**ROHU_022571 (MICOS complex subunit MIC60), Labeo rohita**

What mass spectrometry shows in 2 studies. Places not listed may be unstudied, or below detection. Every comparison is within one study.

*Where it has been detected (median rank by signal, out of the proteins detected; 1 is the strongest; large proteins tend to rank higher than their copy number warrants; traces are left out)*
  intestine — rank 190 of 2000 (1 study)
  kidney — rank 170 of 820 (1 study)
  kidney (Labeo rohita with Edwardsiella tarda) — rank 200 of 660 (1 study)